Inner membrane protein YfdC (yfdC), Escherichia coli

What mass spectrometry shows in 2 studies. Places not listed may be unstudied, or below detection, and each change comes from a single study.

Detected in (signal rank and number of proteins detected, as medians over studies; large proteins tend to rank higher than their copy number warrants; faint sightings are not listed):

• biofilm | no. 1700 of 2500 (1 study)

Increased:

• sdsR deletion vs wild type, in Escherichia coli K-12 MG1655 cells grown in Gutnick minimal medium and nitrogen-starved for 24 h: 1.4× (n=3)

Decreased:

• hfq deletion vs wild type, in Escherichia coli K-12 MG1655 cells grown in Gutnick minimal medium and nitrogen-starved for 24 h: 3.1× (n=3)